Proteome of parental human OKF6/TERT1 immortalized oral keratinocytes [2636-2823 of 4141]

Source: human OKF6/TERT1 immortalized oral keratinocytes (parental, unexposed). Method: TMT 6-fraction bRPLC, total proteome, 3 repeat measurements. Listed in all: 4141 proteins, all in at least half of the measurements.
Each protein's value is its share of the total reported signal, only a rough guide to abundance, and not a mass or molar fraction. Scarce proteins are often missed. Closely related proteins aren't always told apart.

- RAB8B Ras-related protein Rab-8B [Q92930]	44 ppm
- TP53RK EKC/KEOPS complex subunit TP53RK [Q96S44]	44 ppm
- ITPK1 inositol-tetrakisphosphate 1-kinase isoform X1 [XP_016876751.1]	44 ppm
- EAF1 ELL-associated factor 1 [Q96JC9]	44 ppm
- RBMS1 RNA-binding motif, single-stranded-interacting protein 1 isoform X1 [XP_005246794.1]	44 ppm
- PPIP5K2 Inositol hexakisphosphate and diphosphoinositol-pentakisphosphate kinase 2 [O43314]	44 ppm
- BTF3L4 Transcription factor BTF3 homolog 4 [Q96K17]	44 ppm
- WDR77 Methylosome protein WDR77 [Q9BQA1]	44 ppm
- TIAL1 Nucleolysin TIAR [Q01085]	44 ppm
- MRPL4 39S ribosomal protein L4, mitochondrial isoform X1 [XP_011526347.1]	44 ppm
- TMF1 TATA element modulatory factor [P82094]	44 ppm
- CTBP1 C-terminal-binding protein 1 isoform X1 [XP_005272318.1]	44 ppm
- PQBP1 Polyglutamine-binding protein 1 [O60828]	44 ppm
- BMS1 Ribosome biogenesis protein BMS1 homolog [Q14692]	44 ppm
- LAMA5 laminin subunit alpha-5 isoform X1 [XP_006723859.1]	43 ppm
- CNOT9 CCR4-NOT transcription complex subunit 9 [Q92600]	43 ppm
- TRMT112 Multifunctional methyltransferase subunit TRM112-like protein [Q9UI30]	43 ppm
- GRIPAP1 GRIP1-associated protein 1 isoform X1 [XP_011542237.1]	43 ppm
- HAT1 Histone acetyltransferase type B catalytic subunit [O14929]	43 ppm
- TNPO2 Transportin-2 [O14787]	43 ppm
- WDR18 WD repeat-containing protein 18 isoform X1 [XP_016882516.1]	43 ppm
- EMG1 Ribosomal RNA small subunit methyltransferase NEP1 [Q92979]	43 ppm
- RAB11FIP5 rab11 family-interacting protein 5 isoform X1 [XP_005264309.1]	43 ppm
- ODR4 Protein odr-4 homolog [Q5SWX8]	43 ppm
- MAP4K4 mitogen-activated protein kinase kinase kinase kinase 4 isoform X1 [XP_005264105.1]	43 ppm
- WDR91 WD repeat-containing protein 91 isoform X1 [XP_011514385.1]	43 ppm
- VIPAS39 spermatogenesis-defective protein 39 homolog isoform X1 [XP_016877068.1]	43 ppm
- ATP6V1G1 V-type proton ATPase subunit G 1 [O75348]	43 ppm
- PSTPIP2 Proline-serine-threonine phosphatase-interacting protein 2 [Q9H939]	43 ppm, seen in 2 of 3
- CRTAP Cartilage-associated protein [O75718]	43 ppm
- LYN Tyrosine-protein kinase Lyn [P07948]	43 ppm
- YLPM1 YLP motif-containing protein 1 [P49750]	43 ppm
- BRD4 Bromodomain-containing protein 4 [O60885]	43 ppm
- UBE2G1 Ubiquitin-conjugating enzyme E2 G1 [P62253]	43 ppm
- APOL2 apolipoprotein L2 isoform X2 [XP_016884213.1]	43 ppm
- POLR2G DNA-directed RNA polymerase II subunit RPB7 [P62487]	43 ppm
- ABHD12 Lysophosphatidylserine lipase ABHD12 [Q8N2K0]	43 ppm
- PSMG2 Proteasome assembly chaperone 2 [Q969U7]	43 ppm
- WRNIP1 ATPase WRNIP1 [Q96S55]	42 ppm
- ARL1 ADP-ribosylation factor-like protein 1 [P40616]	42 ppm
- MAPRE3 Microtubule-associated protein RP/EB family member 3 [Q9UPY8]	42 ppm, seen in 2 of 3
- RPLP1 Large ribosomal subunit protein P1 [P05386]	42 ppm
- POLR1C DNA-directed RNA polymerases I and III subunit RPAC1 [O15160]	42 ppm
- CCDC9B Coiled-coil domain-containing protein 9B [Q6ZUT6]	42 ppm
- ALDH6A1 Methylmalonate-semialdehyde/malonate-semialdehyde dehydrogenase [acylating], mitochondrial [Q02252]	42 ppm
- MRPL41 Large ribosomal subunit protein mL41 [Q8IXM3]	42 ppm
- TSPYL1 Testis-specific Y-encoded-like protein 1 [Q9H0U9]	42 ppm, seen in 2 of 3
- GRWD1 Glutamate-rich WD repeat-containing protein 1 [Q9BQ67]	42 ppm
- PFDN5 Prefoldin subunit 5 [Q99471]	42 ppm
- AAMP angio-associated migratory cell protein isoform 1 [NP_001289474.1]	42 ppm
- PTGR2 Prostaglandin reductase 2 [Q8N8N7]	42 ppm
- AAK1 AP2-associated protein kinase 1 [Q2M2I8]	42 ppm
- TOR4A Torsin-4A [Q9NXH8]	42 ppm
- DDX54 ATP-dependent RNA helicase DDX54 [Q8TDD1]	42 ppm
- PDCL3 Phosducin-like protein 3 [Q9H2J4]	42 ppm
- FAM136A Protein FAM136A [Q96C01]	42 ppm
- LOC102724985 pyridoxal-dependent decarboxylase domain-containing protein 1 isoform X1 [XP_016855147.1]	42 ppm
- REPS1 RalBP1-associated Eps domain-containing protein 1 [Q96D71]	42 ppm
- AIDA Axin interactor, dorsalization-associated protein [Q96BJ3]	42 ppm
- DNPEP aspartyl aminopeptidase isoform a [NP_001306045.1]	42 ppm
- MRPL54 Large ribosomal subunit protein mL54 [Q6P161]	42 ppm
- AKAP8 A-kinase anchor protein 8 [O43823]	42 ppm
- TOR1B Torsin-1B [O14657]	41 ppm
- MACROD1 O-acetyl-ADP-ribose deacetylase MACROD1 isoform X1 [XP_005273996.1]	41 ppm
- KDM1A lysine-specific histone demethylase 1A isoform X1 [XP_006710537.1]	41 ppm
- SEL1L Protein sel-1 homolog 1 [Q9UBV2]	41 ppm
- ATG16L1 autophagy-related protein 16-1 isoform X1 [XP_005246139.1]	41 ppm
- TRAPPC4 Trafficking protein particle complex subunit 4 [Q9Y296]	41 ppm
- NRBP1 Nuclear receptor-binding protein [Q9UHY1]	41 ppm
- SMPD4 sphingomyelin phosphodiesterase 4 isoform X1 [XP_011509745.1]	41 ppm
- CPS1 carbamoyl-phosphate synthase [ammonia], mitochondrial isoform X1 [XP_011508942.1]	41 ppm
- TNFRSF10B Tumor necrosis factor receptor superfamily member 10B [O14763]	41 ppm
- METTL5 rRNA N(6)-adenosine-methyltransferase METTL5 [Q9NRN9]	41 ppm
- HECTD1 E3 ubiquitin-protein ligase HECTD1 [Q9ULT8]	41 ppm
- ORC2 origin recognition complex subunit 2 isoform X1 [XP_011509555.1]	41 ppm
- RRP1 Ribosomal RNA processing protein 1 homolog A [P56182]	41 ppm
- PUS7 Pseudouridylate synthase 7 homolog [Q96PZ0]	41 ppm
- TSSC4 U5 small nuclear ribonucleoprotein TSSC4 [Q9Y5U2]	41 ppm
- SMIM12 small integral membrane protein 12 isoform X2 [XP_011538856.2]	41 ppm
- STUB1 E3 ubiquitin-protein ligase CHIP [Q9UNE7]	41 ppm
- EIF4G3 eukaryotic translation initiation factor 4 gamma 3 isoform X1 [XP_011540672.1]	41 ppm
- DAP Death-associated protein 1 [P51397]	41 ppm, seen in 2 of 3
- TCAF1 TRPM8 channel-associated factor 1 [Q9Y4C2]	41 ppm
- CRNKL1 Crooked neck-like protein 1 [Q9BZJ0]	41 ppm
- SLC12A4 Solute carrier family 12 member 4 [Q9UP95]	41 ppm
- ITSN1 Intersectin-1 [Q15811]	41 ppm
- TAGLN3 Transgelin-3 [Q9UI15]	41 ppm
- NBAS NBAS subunit of NRZ tethering complex [A2RRP1]	41 ppm
- EXOC8 Exocyst complex component 8 [Q8IYI6]	41 ppm
- NIT1 nitrilase homolog 1 isoform X2 [XP_005245271.1]	41 ppm
- SF3B6 Splicing factor 3B subunit 6 [Q9Y3B4]	41 ppm
- WNK1 serine/threonine-protein kinase WNK1 isoform X1 [XP_011519299.1]	41 ppm
- KIF14 Kinesin-like protein KIF14 [Q15058]	41 ppm
- MAN2A1 Alpha-mannosidase 2 [Q16706]	41 ppm
- GSDMD gasdermin-D isoform X1 [XP_011515603.1]	40 ppm
- GNL2 nucleolar GTP-binding protein 2 isoform 2 [NP_001310552.1]	40 ppm
- RAB38 Ras-related protein Rab-38 [P57729]	40 ppm
- TMED4 Transmembrane emp24 domain-containing protein 4 [Q7Z7H5]	40 ppm
- NUDT2 Bis(5'-nucleosyl)-tetraphosphatase [asymmetrical] [P50583]	40 ppm
- DAD1 Dolichyl-diphosphooligosaccharide--protein glycosyltransferase subunit DAD1 [P61803]	40 ppm
- PNKP Bifunctional polynucleotide phosphatase/kinase [Q96T60]	40 ppm
- CDKN2AIP CDKN2A-interacting protein [Q9NXV6]	40 ppm
- EHHADH Peroxisomal bifunctional enzyme [Q08426]	40 ppm
- LAS1L Ribosomal biogenesis protein LAS1L [Q9Y4W2]	40 ppm
- BECN1 Beclin-1 [Q14457]	40 ppm
- COG7 Conserved oligomeric Golgi complex subunit 7 [P83436]	40 ppm
- EXOC3 exocyst complex component 3 isoform X1 [XP_011512252.1]	40 ppm
- VEZT vezatin isoform X1 [XP_011536845.1]	40 ppm
- RIDA 2-iminobutanoate/2-iminopropanoate deaminase [P52758]	40 ppm
- ACTR10 actin-related protein 10 isoform X1 [XP_011535262.1]	40 ppm
- CPNE2 Copine-2 [Q96FN4]	40 ppm
- MRPL33 Large ribosomal subunit protein bL33m [O75394]	40 ppm
- SMTN Smoothelin [P53814]	39 ppm
- MRPS33 Small ribosomal subunit protein mS33 [Q9Y291]	39 ppm
- WDFY1 WD repeat and FYVE domain-containing protein 1 [Q8IWB7]	39 ppm
- CKS1B Cyclin-dependent kinases regulatory subunit 1 [P61024]	39 ppm
- RCOR1 REST corepressor 1 [Q9UKL0]	39 ppm
- RPL22L1 Ribosomal protein eL22-like [Q6P5R6]	39 ppm
- COASY Bifunctional coenzyme A synthase [Q13057]	39 ppm
- TRIP11 Thyroid receptor-interacting protein 11 [Q15643]	39 ppm
- SLC27A4 Long-chain fatty acid transport protein 4 [Q6P1M0]	39 ppm
- PELO Protein pelota homolog [Q9BRX2]	39 ppm
- NUCB2 nucleobindin-2 isoform X1 [XP_016873293.1]	39 ppm
- ATG12 Ubiquitin-like protein ATG12 [O94817]	39 ppm
- MRPS7 Small ribosomal subunit protein uS7m [Q9Y2R9]	39 ppm
- CCDC91 coiled-coil domain-containing protein 91 isoform X1 [XP_006719166.1]	39 ppm
- BAZ1A Bromodomain adjacent to zinc finger domain protein 1A [Q9NRL2]	39 ppm
- MRPL43 Large ribosomal subunit protein mL43 [Q8N983]	39 ppm
- MFSD10 Major facilitator superfamily domain-containing protein 10 [Q14728]	39 ppm
- UBR2 E3 ubiquitin-protein ligase UBR2 isoform X1 [XP_011512740.2]	39 ppm
- PLEC plectin isoform X3 [XP_005251033.1]	39 ppm, seen in 2 of 3
- CPSF1 Cleavage and polyadenylation specificity factor subunit 1 [Q10570]	39 ppm
- NIF3L1 NIF3-like protein 1 [Q9GZT8]	39 ppm
- PAK4 Serine/threonine-protein kinase PAK 4 [O96013]	39 ppm
- PIR Pirin [O00625]	39 ppm
- COA3 Cytochrome c oxidase assembly factor 3 homolog, mitochondrial [Q9Y2R0]	39 ppm
- MAPRE2 Microtubule-associated protein RP/EB family member 2 [Q15555]	39 ppm
- P3H2 Prolyl 3-hydroxylase 2 [Q8IVL5]	38 ppm
- PPHLN1 periphilin-1 isoform X1 [XP_016874923.1]	38 ppm
- ROCK1 Rho-associated protein kinase 1 [Q13464]	38 ppm
- PACS1 Phosphofurin acidic cluster sorting protein 1 [Q6VY07]	38 ppm
- ATXN2 Ataxin-2 [Q99700]	38 ppm
- HNRNPLL heterogeneous nuclear ribonucleoprotein L-like isoform X1 [XP_005264696.2]	38 ppm
- ALG2 Alpha-1,3/1,6-mannosyltransferase ALG2 [Q9H553]	38 ppm
- NBEAL2 neurobeachin-like protein 2 isoform X1 [XP_016861499.1]	38 ppm
- POGLUT1 Protein O-glucosyltransferase 1 [Q8NBL1]	38 ppm
- SENP3 Sentrin-specific protease 3 [Q9H4L4]	38 ppm
- OGFOD1 Prolyl 3-hydroxylase OGFOD1 [Q8N543]	38 ppm
- LSM12 Protein LSM12 [Q3MHD2]	38 ppm
- NSMCE3 Non-structural maintenance of chromosomes element 3 homolog [Q96MG7]	38 ppm
- TFB2M Dimethyladenosine transferase 2, mitochondrial [Q9H5Q4]	38 ppm
- FADD FAS-associated death domain protein [Q13158]	38 ppm
- ALG11 GDP-Man:Man(3)GlcNAc(2)-PP-Dol alpha-1,2-mannosyltransferase [Q2TAA5]	38 ppm
- PRAF2 PRA1 family protein 2 [O60831]	38 ppm
- DUSP3 Dual specificity protein phosphatase 3 [P51452]	38 ppm
- STK4 serine/threonine-protein kinase 4 isoform X1 [XP_005260587.1]	38 ppm
- CHMP4A Charged multivesicular body protein 4a [Q9BY43]	38 ppm
- POLR1G DNA-directed RNA polymerase I subunit RPA34 [O15446]	38 ppm
- TBK1 Serine/threonine-protein kinase TBK1 [Q9UHD2]	38 ppm
- SLC9A1 Sodium/hydrogen exchanger 1 [P19634]	38 ppm
- BCL2L13 Bcl-2-like protein 13 [Q9BXK5]	38 ppm
- EPHX1 Epoxide hydrolase 1 [P07099]	38 ppm
- SLMAP sarcolemmal membrane-associated protein isoform X1 [XP_005265513.1]	38 ppm
- VPS37A Vacuolar protein sorting-associated protein 37A [Q8NEZ2]	38 ppm
- POLB DNA polymerase beta isoform X1 [XP_005273592.1]	38 ppm
- DAB2IP Disabled homolog 2-interacting protein [Q5VWQ8]	38 ppm
- MRPL3 Large ribosomal subunit protein uL3m [P09001]	38 ppm
- ALDH5A1 Succinate-semialdehyde dehydrogenase, mitochondrial [P51649]	37 ppm
- LARP4 la-related protein 4 isoform X1 [XP_011536130.1]	37 ppm
- SNX18 Sorting nexin-18 [Q96RF0]	37 ppm
- PPP1R9B Neurabin-2 [Q96SB3]	37 ppm
- YTHDF2 YTH domain-containing family protein 2 [Q9Y5A9]	37 ppm
- PPP4C Serine/threonine-protein phosphatase 4 catalytic subunit [P60510]	37 ppm
- AARS2 Alanine--tRNA ligase, mitochondrial [Q5JTZ9]	37 ppm
- FERMT2 fermitin family homolog 2 isoform X3 [XP_006720073.1]	37 ppm
- GPR107 Protein GPR107 [Q5VW38]	37 ppm
- SRPK2 SRSF protein kinase 2 isoform X1 [XP_016868049.1]	37 ppm
- LRRC16A F-actin-uncapping protein LRRC16A isoform X1 [XP_016866497.1]	37 ppm
- RRAS2 Ras-related protein R-Ras2 [P62070]	37 ppm
- XPO4 Exportin-4 [Q9C0E2]	37 ppm
- THOC5 THO complex subunit 5 homolog isoform X1 [XP_005261854.1]	37 ppm
- RPA3 Replication protein A 14 kDa subunit [P35244]	37 ppm
- MTR methionine synthase isoform X1 [XP_011542496.1]	37 ppm
- THOC6 THO complex subunit 6 [Q86W42]	37 ppm
- RGS10 Regulator of G-protein signaling 10 [O43665]	37 ppm
- DDX31 ATP-dependent DNA helicase DDX31 [Q9H8H2]	37 ppm
- ANP32E Acidic leucine-rich nuclear phosphoprotein 32 family member E [Q9BTT0]	37 ppm
- FECH Ferrochelatase, mitochondrial [P22830]	37 ppm